Mus musculus Vps45 Vacuolar protein sorting-associated protein 45

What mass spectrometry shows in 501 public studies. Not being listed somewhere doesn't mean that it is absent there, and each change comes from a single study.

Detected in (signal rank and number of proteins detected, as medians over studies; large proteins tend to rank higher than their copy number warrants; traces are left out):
* glomeruli: no. 790 of 9700 (1 study)
* thalamus: no. 1100 of 8800 (1 study)
* immortalized macrophages: no. 1100 of 4900 (1 study)
* forebrain excitatory neurons: no. 1100 of 4700 (1 study)
* γδT17 cells: no. 1200 of 6100 (1 study)
* subcutaneous adipose tissue: no. 1500 of 8700 (1 study)
* liver endothelial cells: no. 1100 of 4100 (1 study)
* dorsal root ganglion macrophages: no. 710 of 1900 (1 study)
* nucleus accumbens: no. 1000 of 3400 (2 studies, 990 to 1000)
* dorsal root ganglion: no. 1600 of 7900 (3 studies, 870 to 2900)
* podocytes: no. 1300 of 5500 (2 studies)
* visceral adipose tissue: no. 1700 of 8700 (1 study)
* mini-oocytes: no. 1500 of 6000 (1 study)
* MIN6 cells: no. 1500 of 5600 (2 studies, 1300 to 1600)
* fetal liver HSPCs: no. 1200 of 3800 (1 study)
* cortical neurons (Mus musculus with West Nile virus): no. 1400 of 4800 (1 study)
* mixed forebrain culture: no. 1200 of 3300 (1 study)
* brain: no. 1400 of 5000 (42 studies, middle half 1200 to 1700)
* prefrontal cortex: no. 1500 of 5600 (4 studies, 880 to 1800)
* cultured hippocampal neurons: no. 1400 of 4400 (1 study)
* corpus callosum: no. 1500 of 5100 (2 studies, 1200 to 1800)
* hippocampal CA pyramidal cell layer: no. 1300 of 3800 (1 study)
* hippocampal neurons: no. 1800 of 7300 (2 studies, 1500 to 2100)
* gonadal white adipocytes: no. 1900 of 7600 (1 study)
* lung adenocarcinoma cells: no. 1600 of 5500 (1 study)
* oocytes: no. 1300 of 3600 (4 studies, 880 to 2300)
* tendon: no. 1200 of 3000 (2 studies, 170 to 2200)
* striatum: no. 1700 of 5700 (7 studies, 980 to 1800)
* cortical cultures (Mus musculus with Human alphaherpesvirus 1): no. 1400 of 4100 (1 study)
* cerebral cortex: no. 1500 of 4500 (15 studies, middle half 1400 to 1700)
* spinal cord stem cell cultures: no. 1600 of 4900 (1 study)
* brainstem: no. 1600 of 5000 (2 studies, 900 to 2300)
* pancreatic islets: no. 1900 of 7200 (4 studies, 1300 to 2000)
* forebrain: no. 2000 of 7600 (1 study)
* pancreas: no. 1900 of 7000 (3 studies, 1600 to 2100)
* glomerular endothelial cells: no. 1400 of 4000 (1 study)
* late 2-cell embryo: no. 1700 of 5200 (2 studies, 1400 to 2000)
* hypothalamus: no. 1800 of 6200 (6 studies, 110 to 2200)
* kidney glomerulus: no. 2200 of 8800 (1 study)
* muscle: no. 1400 of 3500 (1 study)
* colon (Mus musculus with Citrobacter rodentium): no. 1600 of 4700 (1 study)
* hippocampus: no. 1600 of 4400 (39 studies, middle half 1200 to 1800)
* frontal cortex: no. 1700 of 5400 (2 studies, 1100 to 2400)
* cortical cultures: no. 1500 of 4200 (1 study)
* astrocytes: no. 2000 of 6800 (2 studies, 1800 to 2200)
* glomerulus: no. 1900 of 6100 (3 studies, 1900 to 3000)
* dentate gyrus granule cell layer: no. 1500 of 3700 (1 study)
* mesangial cells: no. 1400 of 3500 (1 study)
* MII oocytes: no. 1700 of 5200 (2 studies, 1700 to 1800)
* primary neurons: no. 2300 of 9200 (1 study)
* peritoneal macrophages: no. 2000 of 6800 (1 study)
* cultured microglia: no. 2100 of 7000 (1 study)
* B16 cells: no. 1900 of 5600 (1 study)
* preosteoclasts: no. 1900 of 5600 (1 study)
* circle of Willis: no. 1600 of 4000 (1 study)
* late 1-cell embryo: no. 1800 of 5200 (2 studies, 1600 to 2000)
* cancer-associated fibroblasts: no. 1900 of 5500 (1 study)
* midbrain: no. 1800 of 5100 (1 study)
* neural retina: no. 2000 of 6200 (2 studies, 1900 to 2200)
* proximal colon: no. 2000 of 5900 (1 study)
* lung fibroblasts: no. 2200 of 7100 (1 study)
* embryo head: no. 2200 of 7400 (1 study)
* submandibular gland: no. 1600 of 3900 (1 study)
* cortical neurons: no. 1900 of 5200 (8 studies, middle half 1700 to 2100)
* distal colon: no. 2000 of 6000 (1 study)
* NSC-34 cells: no. 2100 of 6300 (1 study)
* quadriceps muscle: no. 1800 of 4700 (2 studies, 300 to 3300)
* splenic red pulp macrophages: no. 2100 of 6400 (1 study)
* B16-F10 cells: no. 2300 of 7400 (1 study)
* neocortex: no. 1900 of 5100 (1 study)
* Neuro-2a cells: no. 2200 of 6900 (3 studies, 1400 to 2500)
* C2C12 myotubes: no. 2000 of 5300 (2 studies, 1700 to 2200)
* cerebellum: no. 2000 of 5700 (8 studies, middle half 1600 to 2200)
* bone marrow-derived macrophages: no. 2100 of 6100 (9 studies, middle half 1700 to 2400)
* microglia: no. 2100 of 6000 (9 studies, middle half 1800 to 3100)
* Th17 cells: no. 2100 of 6000 (1 study)
* reticulocytes: no. 1400 of 2500 (1 study)
* primary myoblasts: no. 2100 of 6000 (1 study)
* iKras PDAC cells: no. 2000 of 5100 (1 study)
* ileum: no. 2200 of 6100 (1 study)
* cortical astrocytes: no. 2300 of 6500 (1 study)
* full-grown oocytes: no. 1700 of 3800 (2 studies, 1600 to 1900)
* spinal cord macrophages: no. 2600 of 8400 (1 study)
* alveolar type 2 cells: no. 1700 of 3700 (1 study)
* kidney tubules: no. 2200 of 6100 (2 studies, 2000 to 2500)
* cortico-hippocampal neurons: no. 1800 of 3800 (1 study)
* retina: no. 2000 of 4800 (7 studies, 1200 to 3300)
* colon epithelial cells: no. 2200 of 5800 (4 studies, 1900 to 2500)
* sublingual gland: no. 1800 of 3900 (1 study)
* liver sinusoidal endothelial cells: no. 2300 of 6500 (1 study)
* motor cortex: no. 1300 of 2100 (1 study)
* epididymal white adipose tissue: no. 2200 of 5500 (4 studies, 2000 to 2600)
* brain endothelial cells: no. 1900 of 4300 (5 studies, 1000 to 2300)
* spleen: no. 2600 of 7800 (8 studies, middle half 2400 to 2800)
* gastric epithelial cells: no. 2000 of 4400 (1 study)
* alveolar macrophages: no. 1900 of 4000 (1 study)
* neural stem cells: no. 2400 of 6500 (2 studies)
* left atrium: no. 2200 of 5300 (2 studies, 2100 to 2200)
* pericytes: no. 2100 of 5000 (1 study)
* right atrium: no. 2200 of 5500 (2 studies, 2100 to 2400)
* nucleus pulposus: no. 2000 of 4300 (1 study)
* cardiomyocytes: no. 2300 of 5800 (2 studies, 1800 to 2800)
* mIMCD-3 cells: no. 2200 of 5100 (2 studies, 1900 to 2400)
* thoracic aorta: no. 2700 of 7900 (1 study)
* bEnd.3 cells: no. 2200 of 5300 (2 studies, 2100 to 2400)
* macrophages: no. 2300 of 5500 (2 studies, 2100 to 2400)
* inhibitory forebrain neurons: no. 1900 of 3800 (1 study)
* embryonic cerebral cortex: no. 2400 of 6200 (2 studies)
* blood myeloid cells: no. 2400 of 6000 (1 study)
* bone marrow inflammatory monocytes: no. 2600 of 6700 (1 study)
* gonadal adipose tissue: no. 2500 of 6400 (1 study)
* GT1-7 cells: no. 1900 of 3700 (1 study)
* lens: no. 1700 of 3100 (2 studies, 1600 to 1900)
* skeletal muscle: no. 2300 of 5100 (4 studies, 2200 to 3700)
* N9 microglia: no. 2500 of 6300 (1 study)
* brown adipose tissue: no. 2300 of 5300 (6 studies, 1100 to 2900)
* testis: no. 2800 of 7800 (4 studies, 2200 to 3300)
* heart left ventricle: no. 2200 of 4600 (4 studies, 1300 to 3100)
* cardiac outflow tract: no. 2500 of 6200 (1 study)
* colon: no. 2500 of 6100 (6 studies, 1300 to 3500)
* subcutaneous white adipose tissue: no. 2500 of 6100 (3 studies, 2100 to 2800)
* sciatic nerve: no. 2700 of 6700 (4 studies, 1800 to 3200)
* liver-recruited macrophages: no. 2200 of 4600 (1 study)
* medial prefrontal cortex: no. 1600 of 2400 (1 study)
* IMG microglial cells: no. 2900 of 7700 (2 studies, 2500 to 3300)
* bone marrow neutrophils: no. 2200 of 4200 (1 study)
* somites: no. 2900 of 7500 (1 study)
* lymph node T cells: no. 2800 of 7000 (1 study)
* lung: no. 2600 of 6300 (14 studies, middle half 1800 to 2900)
* LM3 cells: no. 2500 of 5800 (1 study)
* spleen B cells: no. 2600 of 5900 (2 studies, 2400 to 2700)
* anterior presomitic mesoderm: no. 2900 of 7500 (1 study)
* kidney: no. 2600 of 5800 (19 studies, middle half 2100 to 2900)
* colon epithelium (Mus musculus with Citrobacter rodentium): no. 2700 of 6300 (1 study)
* hepatocytes: no. 2800 of 7100 (2 studies, 2500 to 3200)
* embryonic fibroblasts: no. 2700 of 6600 (16 studies, middle half 2200 to 3000)
* activated B cells: no. 3000 of 7800 (2 studies, 2900 to 3100)
* cortex: no. 2500 of 5400 (2 studies, 1700 to 3300)
* neuroblastoma tumor: no. 3100 of 8200 (2 studies, 2600 to 3600)
* spermatocytes: no. 2900 of 7000 (1 study)
* small intestine: no. 2800 of 6900 (1 study)
* kidney medullary cells: no. 2200 of 4200 (1 study)
* Hoxb8-derived macrophages: no. 2500 of 5100 (2 studies, 2400 to 2500)
* soleus muscle: no. 2400 of 4900 (4 studies, 1900 to 2900)
* ventral tegmental area: no. 2000 of 3200 (1 study)
* small cell lung cancer cells: no. 2600 of 5700 (1 study)
* liver: no. 2700 of 5700 (48 studies, middle half 2300 to 3200)
* dentate gyrus: no. 2200 of 3800 (2 studies, 2000 to 2400)
* bone marrow-derived dendritic cells (Mus musculus with Murine coronavirus): no. 1800 of 2600 (1 study)
* adipose tissue: no. 2800 of 6500 (1 study)
* blastocyst: no. 2500 of 5100 (2 studies, 2400 to 2700)
* right ventricle: no. 2500 of 4900 (3 studies, 2400 to 3000)
* hepatoma cells: no. 3300 of 8600 (1 study)
* stomach: no. 3100 of 7700 (3 studies, 2900 to 3500)
* C2C12 cells: no. 2800 of 6100 (2 studies, 2400 to 3100)
* Th2 cells: no. 3000 of 7200 (2 studies, 2800 to 3300)
* tenocytes: no. 2800 of 6200 (1 study)
* blood progenitor cells: no. 3300 of 8300 (1 study)
* AML cells: no. 2700 of 5600 (1 study)
* Paneth cells (Mus musculus with Salmonella enterica): no. 2500 of 4600 (1 study)
* B cells: no. 3000 of 6800 (2 studies, 2300 to 3700)
* spinal cord: no. 2100 of 3400 (4 studies, 1900 to 2800)
* Y1 cells: no. 2100 of 3400 (1 study)
* J774A.1 cells: no. 2900 of 5900 (1 study)
* ovary: no. 3100 of 6900 (2 studies, 2800 to 3400)
* fibroblasts: no. 3000 of 6400 (2 studies, 2900 to 3000)
* NIH-3T3 cells: no. 2900 of 5800 (4 studies, 1800 to 4200)
* Paneth cells: no. 2500 of 4600 (1 study)
* thymus: no. 3400 of 7900 (2 studies, 3000 to 3800)
* small intestine epithelium: no. 2700 of 4900 (1 study)
* muscle stem cells: no. 2900 of 5900 (2 studies, 2900 to 3000)
* lung neutrophils: no. 2400 of 4000 (2 studies, 2300 to 2500)
* immortalized bone marrow-derived macrophages: no. 2700 of 5100 (3 studies, 2000 to 3000)
* diaphragm: no. 3000 of 6100 (1 study)
* muscle-tendon junction: no. 2200 of 3400 (1 study)
* peritoneal mast cells: no. 2600 of 4700 (1 study)
* forepaw: no. 2300 of 3500 (1 study)
* paw skin: no. 3200 of 6900 (2 studies, 2600 to 3800)
* posterior presomitic mesoderm: no. 3300 of 7400 (1 study)
* heart: no. 2700 of 4900 (12 studies, middle half 2100 to 3000)
* osteoclasts: no. 2300 of 3400 (1 study)
* CD8+ T cells: no. 3300 of 7100 (9 studies, middle half 3000 to 3700)
* T-cell blasts: no. 2500 of 4100 (1 study)
* peritoneal exudate cells: no. 2700 of 4700 (1 study)
* spinal cord neural stem cells: no. 2900 of 5400 (1 study)
* calvarial osteoblasts: no. 2700 of 4800 (1 study)
* left ventricle: no. 2800 of 4900 (4 studies, 2500 to 3300)
* spermatogonia: no. 3100 of 5900 (2 studies, 2900 to 3300)
* MEF cells: no. 2900 of 5100 (1 study)
* BMA3.1A7 cells: no. 3000 of 5500 (1 study)
* gastrocnemius muscle: no. 2700 of 4300 (2 studies, 2100 to 3200)
* large intestine: no. 3500 of 7300 (1 study)
* intestinal epithelial cells: no. 3500 of 7300 (1 study)
* T cells: no. 3600 of 7400 (1 study)
* embryonic stem cells: no. 3200 of 6000 (12 studies, middle half 2900 to 3700)
* Hepa 1-6 cells: no. 3700 of 7800 (1 study)
* Ba/F3 cells: no. 3100 of 5300 (2 studies, 2600 to 3600)
* round spermatids: no. 3600 of 7000 (1 study)
* aorta: no. 2900 of 4600 (2 studies, 2600 to 3200)
* CD4+ T cells: no. 3600 of 7100 (6 studies, 2600 to 3900)
* MutuDC cells: no. 3500 of 6400 (1 study)
* cytotoxic T cells: no. 3500 of 6700 (4 studies, 3400 to 3600)
* activated splenocytes: no. 3100 of 5000 (1 study)
* sperm: no. 2900 of 4600 (2 studies, 2600 to 3300)
* RAW264.7 cells: no. 3200 of 5300 (3 studies, 2000 to 3400)
* bone marrow: no. 3800 of 7600 (2 studies, 3100 to 4500)
* lung tumor: no. 3100 of 5000 (2 studies, 2800 to 3400)
* E0771 cells: no. 3400 of 6000 (1 study)
* pancreatic cancer cells: no. 3800 of 7100 (1 study)
* intestine: no. 4300 of 8000 (1 study)
* skin fibroblasts: no. 3500 of 5400 (1 study)
* ML-1 cells: no. 4000 of 7000 (1 study)
* BV-2 cells: no. 3800 of 6200 (3 studies, 2500 to 4100)
* gastruloids: no. 3400 of 5000 (1 study)
* activated CD4+ T cells: no. 3400 of 4800 (1 study)
* pluripotent stem cells: no. 4200 of 7000 (1 study)
* CGR8 cells: no. 4100 of 6000 (1 study)
* hematopoietic progenitor cells: no. 4600 of 6600 (1 study)
* mammary xenograft tumor (Homo sapiens with Mus musculus): no. 5500 of 8300 (1 study)

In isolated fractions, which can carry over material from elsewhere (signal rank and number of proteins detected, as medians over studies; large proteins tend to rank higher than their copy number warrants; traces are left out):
* brain, membranes: no. 530 of 4300 (2 studies, 500 to 550)
* forebrain, integral membranes: no. 360 of 1900 (1 study)
* bone marrow-derived macrophages, phagosomes: no. 500 of 2100 (1 study)
* cerebral cortex, synaptoneurosomes: no. 1100 of 8600 (1 study)
* striatum, synaptic membranes: no. 690 of 2400 (1 study)
* cerebral cortex, synaptosomes: no. 1200 of 6400 (2 studies, 890 to 1500)
* retina, membranes: no. 1000 of 4200 (1 study)
* brain and spinal cord, myelin: no. 1100 of 4400 (1 study)
* cerebral cortex, cytosol: no. 1600 of 8200 (1 study)
* striatum, synaptosomes: no. 1600 of 7800 (1 study)
* lung, nuclear extract: no. 1600 of 7400 (1 study)
* hippocampus, cytosol: no. 1700 of 7800 (1 study)
* inferior colliculus, synaptosome-enriched P2 fraction: no. 1300 of 4700 (1 study)
* hippocampus, synaptosomes: no. 1500 of 5000 (3 studies, 840 to 1700)
* gonadal white adipocytes, culture medium: no. 1800 of 6900 (1 study)
* brain microvessels, microvascular fragments: no. 2200 of 9100 (1 study)
* bone marrow, membranes: no. 2400 of 8900 (1 study)

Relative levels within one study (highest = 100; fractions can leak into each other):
* left atrium 100, right atrium 92, right ventricle 69, left ventricle 47
* brain 100, kidney 46, liver 45
* brain 100, kidney 64, liver 55
* brain 100, gonadal adipose tissue 48, subcutaneous white adipose tissue 46, lung 41, down to heart 18
* dorsal spinal cord 100, dorsal root ganglion 81, sciatic nerve 78, paw skin 47
* fractions of 4T1 cells: large extracellular vesicles 100, blebbisomes 82, 2800 g pellet 82, small extracellular vesicles 37, down to motile vesicles 31

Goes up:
* Beng50 vs untreated, wild-type cells [cultured mouse cells with wild-type ZNG1]: 1.7-fold (n=4)
* day 4 neutrophils vs day 0 progenitors, control cells [neutrophils differentiated from mouse Hoxb8 cells for 4 days vs mouse Hoxb8 cell-derived progenitors, before differentiation]: 1.8-fold (n=3)
* unilateral ureteral obstruction vs sham operation [kidney of adult mice]: 1.5-fold (n=5)
* BB94 vs DMSO [conditioned medium of cultured pancreatic cancer cells derived from KPCP mouse tumors]: 1.7-fold (n=3)
* ERK inhibitor (24 h) vs DMSO [primary myoblasts isolated from mouse gastrocnemius muscle and expanded in culture]: 2.3-fold (n=3)
* IFN-γ activation vs resting [phagosomes isolated from RAW264.7 mouse macrophages]: 2.9-fold (n=3)

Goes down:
* trametinib plus nintedanib (3 days) vs untreated [secreted proteins in concentrated culture supernatant of mouse 9091 pancreatic cancer cells]: 1.6-fold (n=3)
* anti-CD40 + IL-4 (40 h) vs naive [B cells purified from lymph nodes of adult C57BL/6 mice]: 1.5-fold (n=3)
* anti-IgM (40 h) vs naive [B cells purified from lymph nodes of adult C57BL/6 mice]: 1.6-fold (n=3)
* anti-IgM + anti-CD40 (40 h) vs naive [B cells purified from lymph nodes of adult C57BL/6 mice]: 1.7-fold (n=3)
* anti-IgM + IL-4 (40 h) vs naive [B cells purified from lymph nodes of adult C57BL/6 mice]: 1.6-fold (n=3)
* blastocyst vs full-grown oocyte [blastocysts from C57BL/6J female x PWK/PhJ male mice, cultured in vitro from 8-cell embryos vs full-grown oocytes of C57BL/6J female mice]: 1.8-fold (n=2)
* wild-type C. rodentium-attached cells (6 dpi) vs uninfected [EpCAM+ colonic epithelial cells sorted from distal colon of C57BL/6 mice]: 1.3-fold (n=3)
* CRM12 C. rodentium-attached cells (6 dpi) vs uninfected [EpCAM+ colonic epithelial cells sorted from distal colon of C57BL/6 mice]: 1.3-fold (n=3)
* 48 h vs 0 h [mouse embryonic stem cell-derived gastruloids]: 1.5-fold (n=3)
* high-fat diet-induced obesity vs chow-fed control [inguinal white adipose tissue of adult male C57BL/6J mice]: 1.7-fold (n=5)
* tirapazamine-resistant subline (kept in 5 µM tirapazamine) vs parental line [mouse MH22a hepatoma cells]: 1.5-fold (n=3)
* monocytic MDSC vs TAM [purified monocytic myeloid-derived suppressor cells differentiated ex vivo from bone marrow of C57BL/6 mice vs ex vivo differentiated bone marrow-derived myeloid cells of C57BL/6 mice cultured in B16F0-MCSF conditioned medium]: 12-fold (n=3)
* postnatal day 5 vs day 2 [oocytes isolated from mouse ovaries]: 1.7-fold (n=6)
* early diplotene vs late pachytene spermatocytes [sorted male germ cells from mouse testis]: 2.2-fold (n=3)

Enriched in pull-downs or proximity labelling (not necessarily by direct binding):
* wild-type Cplx4 peptide pull-down vs SNARE-binding-deficient mutant Cplx4 peptide pull-down [Cplx4 peptide affinity purifications from detergent extracts of adult mouse retina]: 2.2-fold (n=6, technical repeats)

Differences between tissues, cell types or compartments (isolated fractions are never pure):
* MoVes vs large EVs [extracellular vesicles from mouse 4T1 breast cancer cells]: 3.7-fold lower (n=3)
* brain capillary fraction vs whole brain lysate [Mus musculus]: 2.1-fold lower (n=4)
* kidney vs brain [Mus musculus]: 2.2-fold lower (n=2)
* kidney vs brain [Mus musculus]: 1.6-fold lower (n=2)
* left atrium vs left ventricle [heart tissue of mice]: 2-fold higher (n=3)
* liver vs brain [Mus musculus]: 2.2-fold lower (n=2)
* liver vs brain [Mus musculus]: 1.8-fold lower (n=2)

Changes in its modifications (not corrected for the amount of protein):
* Y318 phosphotyrosine (P97390): Fgfr2 lacking exon 18 vs full-length Fgfr2 [mouse NMuMG mammary epithelial cells stably expressing the indicated construct]: 1.7-fold higher (n=3)